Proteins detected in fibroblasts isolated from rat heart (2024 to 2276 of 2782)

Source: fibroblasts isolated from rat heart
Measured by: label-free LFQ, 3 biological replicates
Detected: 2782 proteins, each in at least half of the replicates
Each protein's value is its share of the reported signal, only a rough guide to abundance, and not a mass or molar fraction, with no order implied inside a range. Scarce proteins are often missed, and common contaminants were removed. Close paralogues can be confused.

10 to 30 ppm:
gene_name	accession	protein
A0A0G2K8Q8	A0A0G2K8Q8	
Acsl3	Q63151	Fatty acid CoA ligase Acsl3
Acyp1	D4A6X4	Acylphosphatase
Adgrl2	O88923	Adhesion G protein-coupled receptor L2
Adprs	B0K017	ADP-ribosylhydrolase ARH3
Afg3l2	F1LN92	AFG3 like matrix AAA peptidase subunit 2
Akr1c15	D3ZF77	Aldo-keto reductase family 1 member C15
Ankrd13a	Q5U313	Ankyrin repeat domain 13a
Apbb1ip	D3ZDZ1	Amyloid beta A4 precursor protein-binding family B member 1-interacting protein
Apoo	M0R7G4	MICOS complex subunit
Arfgap3	Q4KLN7	ADP-ribosylation factor GTPase-activating protein 3
Arhgap35	P81128	Rho GTPase-activating protein 35
Arhgef25	Q6P720	Rho guanine nucleotide exchange factor 25
Arpc1a	Q99PD4	Actin-related protein 2/3 complex subunit 1A
Atg3	Q6AZ50	Ubiquitin-like-conjugating enzyme ATG3
Atp6ap2	Q6AXS4	Renin receptor
Bak1	Q9JK59	
Bcs1l	Q5XIM0	
Bpnt1	Q9Z1N4	3'(2'),5'-bisphosphate nucleotidase 1
Btf3l4	D4A3I4	Transcription factor BTF3
Calhm2	Q5RJQ8	Calcium homeostasis modulator protein 2
Camk2g	P11730	Calcium/calmodulin-dependent protein kinase type II subunit gamma
Cd200r1	Q9ES58	Cell surface glycoprotein CD200 receptor 1
Cdk1	P39951	Cyclin-dependent kinase 1
Cds2	Q91XU8	Phosphatidate cytidylyltransferase 2
Cfdp1	Q75UQ2	Craniofacial development protein 1
Chm	P37727	Rab proteins geranylgeranyltransferase component A 1
Clasp2	Q99JD4	CLIP-associating protein 2
Clpp	M0RAD5	ATP-dependent Clp protease proteolytic subunit
Cnpy3	G3V828	Protein canopy homolog 3
Cog3	Q5XHZ8	Conserved oligomeric Golgi complex subunit 3
Commd5	Q9ERR2	COMM domain-containing protein 5
Cops6	D3ZI16	COP9 signalosome complex subunit 6
Coq9	Q68FT1	Ubiquinone biosynthesis protein COQ9, mitochondrial
Creld2	Q4G063	Protein disulfide isomerase Creld2
Crkl	Q5U2U2	Crk-like protein
Csrp2	Q62908	Cysteine and glycine-rich protein 2
Ctsz	Q9R1T3	Cathepsin Z
Czib	Q498R7	CXXC motif containing zinc binding protein
Dazap1	Q4KLZ3	DAZ-associated protein 1
Dcakd	Q6AY55	Dephospho-CoA kinase domain-containing protein
Dcbld2	Q91ZV2	Discoidin, CUB and LCCL domain-containing protein 2
Ddrgk1	D3ZAS9	DDRGK domain-containing protein 1
Ddx42	D4A031	ATP-dependent RNA helicase DDX42
Dennd4c	A0A0G2K089	DENN domain containing 4C
Dera	F1M1H0	deoxyribose-phosphate aldolase
Dhcr7	Q9Z2Z8	7-dehydrocholesterol reductase
Dnajc8	Q642C0	DnaJ homolog subfamily C member 8
Dohh	Q5PPJ4	Deoxyhypusine hydroxylase
Edc3	F1M7Z1	Enhancer of mRNA-decapping protein 3
Edf1	P69736	Endothelial differentiation-related factor 1
Eftud2	F1LM66	116 kDa U5 small nuclear ribonucleoprotein component
Eif2b3	P70541	Translation initiation factor eIF2B subunit gamma
Eif4ebp1	Q62622	Eukaryotic translation initiation factor 4E-binding protein 1
Eln	Q99372	Elastin
Elp3	D4ACM1	Elongator complex protein 3
Eml4	A0A0G2K2Z0	Echinoderm microtubule-associated protein-like 4
Enpp3	P97675	Ectonucleotide pyrophosphatase/phosphodiesterase family member 3
Exoc6b	A0A0G2JYR1	Exocyst complex component
F7EVN7	F7EVN7	
Faf1	Q924K2	FAS-associated factor 1
Flrt2	D3ZTV3	Leucine-rich repeat transmembrane protein FLRT2
Fnta	Q04631	Protein farnesyltransferase/geranylgeranyltransferase type-1 subunit alpha
Fryl	D3ZQY4	FRY like transcription coactivator
Fv1	F1LMA5	Friend virus susceptibility 1
Galk2	Q5XIG6	N-acetylgalactosamine kinase
Galnt2	A0A0G2JU25	Polypeptide N-acetylgalactosaminyltransferase
Gapvd1	D4A022	GTPase activating protein and VPS9 domains 1
Gask1b	Q6P7B4	Golgi-associated kinase 1B
Gfpt2	Q4KMC4	Glutamine--fructose-6-phosphate aminotransferase [isomerizing] 2
Gga2	G3V8F7	Golgi associated, gamma adaptin ear containing, ARF binding protein 2
Ghitm	Q5XIA8	Growth hormone-inducible transmembrane protein
Gnpda1	M0RCH5	Glucosamine-6-phosphate isomerase
Gpx1	P04041	Glutathione peroxidase 1
Gripap1	Q9JHZ4	GRIP1-associated protein 1
Gsk3a	P18265	Glycogen synthase kinase-3 alpha
Guk1	E9PTV0	Guanylate kinase
H1-5	D3ZBN0	Histone H1.5
H4c2	P62804	Histone H4
Hacd3	D4ABI7	Very-long-chain (3R)-3-hydroxyacyl-CoA dehydratase
Hagh	O35952	Hydroxyacylglutathione hydrolase, mitochondrial
Hip1r	F1LML7	Huntingtin interacting protein 1 related
Hmgb2	P52925	High mobility group protein B2
Ifi35	Q5M849	
Ilf3	Q9JIL3	Interleukin enhancer-binding factor 3
Inppl1	Q9WVR3	Phosphatidylinositol 3,4,5-trisphosphate 5-phosphatase 2
Iqgap3	D3ZCS4	IQ motif containing GTPase activating protein 3
Irgq	A0A0G2K1U9	
Isoc2b	M0RAK2	Isochorismatase domain containing 2b
Itfg1	Q8R4E1	T-cell immunomodulatory protein
Itga11	F1LUU1	Integrin subunit alpha 11
Itpr1	P29994	Inositol 1,4,5-trisphosphate-gated calcium channel ITPR1
Jam3	Q68FQ2	Junctional adhesion molecule C
Khdrbs1	Q91V33	KH domain-containing, RNA-binding, signal transduction-associated protein 1
Klc2	B2GV74	Kinesin light chain
Lancl1	Q9QX69	Glutathione S-transferase LANCL1
Lclat1	D3ZFF4	Lysocardiolipin acyltransferase 1
Lgals3bp	O70513	Galectin-3-binding protein
Lgalsl	B4F7A3	Galectin
Llgl1	Q8K4K5	Lethal(2) giant larvae protein homolog 1
Lpl	Q06000	Lipoprotein lipase
Luc7l3	D3ZFB2	Luc7-like protein
Man1b1	B2GUY0	Endoplasmic reticulum mannosyl-oligosaccharide 1,2-alpha-mannosidase
Map4k4	A0A0G2K7W4	non-specific serine/threonine protein kinase
Mavs	Q66HG9	Mitochondrial antiviral-signaling protein
Mcc	A0A0G2K6G7	MCC regulator of WNT signaling pathway
Mcee	D4A197	Methylmalonyl CoA epimerase
Mcm2	D3ZP96	DNA helicase
Mcts1	Q4G009	Malignant T-cell-amplified sequence 1
Mia2	A0A0G2JXM0	MIA SH3 domain ER export factor 2
Mia3	A0A0G2JVM2	MIA SH3 domain ER export factor 3
Mmp2	P33436	72 kDa type IV collagenase
Mrps18b	F6Q5K7	Small ribosomal subunit protein mS40
Mrps34	D4ABM5	SplA/ryanodine receptor domain and SOCS box containing 3
Mrps7	Q5I0K8	Small ribosomal subunit protein uS7m
Mrps9	B0BN68	
Mt-nd1	P03889	NADH-ubiquinone oxidoreductase chain 1
Mtor	P42346	Serine/threonine-protein kinase mTOR
Mvk	P17256	Mevalonate kinase
Mycbp	D4A7F2	
Myl4	P17209	Myosin light chain 4
Myo18a	D3ZFD0	Unconventional myosin-XVIIIa
Myo6	D4A5I9	Unconventional myosin-VI
Naglu	D3ZZL3	Alpha-N-acetylglucosaminidase
Ncapg	D3ZD72	Non-SMC condensin I complex, subunit G
Ndufb1	P0DN35	NADH dehydrogenase [ubiquinone] 1 beta subcomplex subunit 1
Ndufb9	B2RYW3	NADH dehydrogenase [ubiquinone] 1 beta subcomplex subunit 9
Necap1	P69682	Adaptin ear-binding coat-associated protein 1
Nemf	A0A0G2K9F2	Ribosome quality control complex subunit NEMF
Nol3	Q62881	Nucleolar protein 3
Nradd	Q8K5A9	Death domain-containing membrane protein NRADD
Nt5c3b	Q6AYP7	7-methylguanosine phosphate-specific 5'-nucleotidase
Nubp1	Q5I0L4	Cytosolic Fe-S cluster assembly factor NUBP1
Nubp2	Q68FS1	Cytosolic Fe-S cluster assembly factor NUBP2
Nup93	Q66HC5	Nuclear pore complex protein Nup93
Ociad1	Q5XIG4	OCIA domain-containing protein 1
Osbpl1a	Q8K4M9	Oxysterol-binding protein-related protein 1
Pacsin3	G3V9N7	Protein kinase C and casein kinase substrate in neurons 3
Palm	Q920Q0	Paralemmin-1
Parp1	P27008	Poly [ADP-ribose] polymerase 1
Pcyox1l	B5DEI0	Pcyox1l protein
Pdcd10	Q6NX65	Programmed cell death protein 10
Pgam5	Q562B5	Serine/threonine-protein phosphatase PGAM5, mitochondrial
Pi4k2a	Q99M64	Phosphatidylinositol 4-kinase type 2-alpha
Pkn1	Q63433	Serine/threonine-protein kinase N1
Pkp2	F1M7L9	Plakophilin-2
Plcg1	P10686	1-phosphatidylinositol 4,5-bisphosphate phosphodiesterase gamma-1
Plscr3	Q6QBQ4	Phospholipid scramblase 3
Pnpla6	D3ZRF6	Patatin-like phospholipase domain containing 6
Ppm1a	P20650	Protein phosphatase 1A
Ppp1r2	P50411	Protein phosphatase inhibitor 2
Ppp6r1	D3ZG37	
Prkaa1	P54645	5'-AMP-activated protein kinase catalytic subunit alpha-1
Prkab1	P80386	5'-AMP-activated protein kinase subunit beta-1
Prkar2b	P12369	cAMP-dependent protein kinase type II-beta regulatory subunit
Prnp	P13852	Major prion protein
Prpf8	G3V6H2	Pre-mRNA-processing-splicing factor 8
Psip1	Q812D1	PC4 and SFRS1-interacting protein
Pspc1	Q4KLH4	Paraspeckle component 1
Ptges2	D4AE56	Prostaglandin E synthase 2
PVR	Q5U334	
Q642A4	Q642A4	UPF0598 protein C8orf82 homolog
Q6AY72	Q6AY72	UPF0449 protein C19orf25 homolog
Rab3gap1	P69735	Rab3 GTPase-activating protein catalytic subunit
Rab9a	Q99P75	Ras-related protein Rab-9A
Rabggta	Q08602	Geranylgeranyl transferase type-2 subunit alpha
Rap2c	D3ZK56	Ras-related protein Rap-2
Rbms1	Q5PQP1	RNA-binding motif, single-stranded-interacting protein 1
Rbms2	Q4QR81	RNA binding motif, single stranded interacting protein 2
Retsat	Q8VHE9	All-trans-retinol 13,14-reductase
Rheb	Q62639	GTP-binding protein Rheb
Rhog	Q32PX6	Rho-related GTP-binding protein RhoG
Rrm1	Q5U2Q5	Ribonucleoside-diphosphate reductase
Rufy1	F1LR42	RUN and FYVE domain-containing protein 1
Scfd2	Q5U2R9	Sec1 family domain containing 2
Scrn3	A0A0G2K189	Secernin 3
Sdf2l1	D4A9Y0	Stromal cell-derived factor 2-like 1
Sdhc	Q641Z9	Succinate dehydrogenase cytochrome b560 subunit, mitochondrial
Selenom	A0A0G2JZZ4	Selenoprotein M
Sema3c	F7FHT4	Semaphorin-3C
Sfr1	Q6TXG9	Swi5-dependent recombination DNA repair protein 1 homolog
Sh3bgr	D3ZU20	SH3 domain-binding glutamic acid-rich-like protein
Sh3glb2	Q5PPJ9	Endophilin-B2
Sh3pxd2a	D3ZMW5	
Sh3pxd2b	D3ZAF9	SH3 and PX domains 2B
Shc1	Q5M824	SHC-transforming protein 1
Shoc2	Q6AYI5	Leucine-rich repeat protein SHOC-2
Sigmar1	Q9R0C9	Sigma non-opioid intracellular receptor 1
Slc12a7	Q5RK27	Solute carrier family 12 member 7
Slc16a1	P53987	Monocarboxylate transporter 1
Slc25a20	P97521	Mitochondrial carnitine/acylcarnitine carrier protein
Slc44a1	Q8VII6	Choline transporter-like protein 1
Slc66a3	G3V6N5	Solute carrier family 66 member 3
Slc7a1	P30823	High affinity cationic amino acid transporter 1
Slc8a1	Q01728	Sodium/calcium exchanger 1
Smap1	M0RC57	Small ArfGAP 1
Smpx	Q925F0	Small muscular protein
Smyd5	D3ZII8	Protein-lysine N-trimethyltransferase SMYD5
Snap29	Q9Z2P6	Synaptosomal-associated protein 29
Snap91	Q05140	Clathrin coat assembly protein AP180
Snrnp200	F1LNJ2	U5 small nuclear ribonucleoprotein 200 kDa helicase
Snrpa	Q5U214	U1 small nuclear ribonucleoprotein A
Snrpe	D3ZSP1	Small nuclear ribonucleoprotein E
Snrpg	B5DEP7	Small nuclear ribonucleoprotein G
Sntb2	D3ZMX6	Beta-2-syntrophin
Snx17	Q6AYS6	Sorting nexin-17
Sorbs1	F1M8Z8	Sorbin and SH3 domain containing 1
Spcs3	D3ZF12	Signal peptidase complex subunit 3
Spry2	Q5HZA2	Protein sprouty homolog 2
Sra1	Q6QGW5	Steroid receptor RNA activator 1
Srp9	D4A511	Signal recognition particle 9 kDa protein
Srpk1	A0A0U1RRU0	SRSF protein kinase 1
Stxbp1	P61765	Syntaxin-binding protein 1
Tacc2	D3ZXK3	Transforming, acidic coiled-coil containing protein 2
Tbc1d13	D4AEG7	TBC1 domain family member 13
Tbc1d23	D4AAH9	TBC1 domain family member 23
Tbce	Q5FVQ9	Tubulin-specific chaperone E
Timm9	Q9WV97	Mitochondrial import inner membrane translocase subunit Tim9
Tiprl	A2VCX1	TIP41-like protein
Tjp2	Q3ZB99	Tight junction protein 2
Tln2	D3ZA84	Talin 2
Tmed4	G3V6N2	Transmembrane p24 trafficking protein 4
Tmem106b	Q6AYA5	Transmembrane protein 106B
Tmem214	A1L1L2	Transmembrane protein 214
Tnc	A0A0G2K1L0	Tenascin
Tomm40	Q75Q40	Mitochondrial import receptor subunit TOM40 homolog
Tprg1l	A8WCF8	Tumor protein p63-regulated gene 1-like protein
Trappc3	Q5U1Z2	Trafficking protein particle complex subunit 3
Trim25	D4A9N5	E3 ubiquitin/ISG15 ligase TRIM25
Trim32	Q66H79	E3 ubiquitin-protein ligase TRIM32
Trip10	P97531	Cdc42-interacting protein 4
Trnt1	Q4VBH2	CCA tRNA nucleotidyltransferase 1, mitochondrial
Tubgcp3	A0A0G2JUU7	Tubulin gamma complex component 3
Txlna	B2GV14	Taxilin alpha
Txn2	P97615	Thioredoxin, mitochondrial
Ube2i	P63281	SUMO-conjugating enzyme UBC9
Ublcp1	Q5FWT7	Ubiquitin-like domain-containing CTD phosphatase 1
Ubqln4	D4A3P1	Ubiquilin-4
Ubxn6	A0A0G2K012	UBX domain protein 6
Ufc1	Q6BBI8	Ubiquitin-fold modifier-conjugating enzyme 1
Ufsp2	Q5XIB4	Ufm1-specific protease 2
Use1	F1LQ22	Vesicle transport protein USE1
Usp24	F1LSM0	Ubiquitin carboxyl-terminal hydrolase
Vps13c	D4A4K4	Vacuolar protein sorting 13 homolog C
Vps28	B5DEN9	Vacuolar protein sorting-associated protein 28 homolog
Vps37c	B5DFF4	VPS37C subunit of ESCRT-I
Washc1	B2RYF7	WASH complex subunit 1
Wfs1	E9PT53	Wolframin ER transmembrane glycoprotein
Wls	Q6P689	Protein wntless homolog
Wnk1	Q9JIH7	Serine/threonine-protein kinase WNK1
Xpot	D3ZZ62	
Yme1l1	Q925S8	ATP-dependent zinc metalloprotease YME1L1
Zc3h15	Q6U6G5	Zinc finger CCCH domain-containing protein 15